**PA2184 – Uncharacterized protein, Pseudomonas aeruginosa**

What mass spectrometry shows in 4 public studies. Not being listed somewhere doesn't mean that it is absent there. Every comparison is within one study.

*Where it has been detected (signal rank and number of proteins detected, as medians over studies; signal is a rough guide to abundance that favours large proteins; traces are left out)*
  cultured cells (Pseudomonas aeruginosa with Pseudomonas phage phiKZ)  #1600 of 3300 (1 study)
  cultured cells  #1500 of 2600 (2 studies, 1300 to 1700)

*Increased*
  hydrogen peroxide (2 h) vs untreated 2 h control [Pseudomonas aeruginosa clinical isolate LESB58 grown in cation-adjusted Mueller-Hinton broth]: 3.8-fold (n=4)
  10 µM D3 vs DMSO [Pseudomonas aeruginosa PAO1 cells]: 1.7-fold (n=4)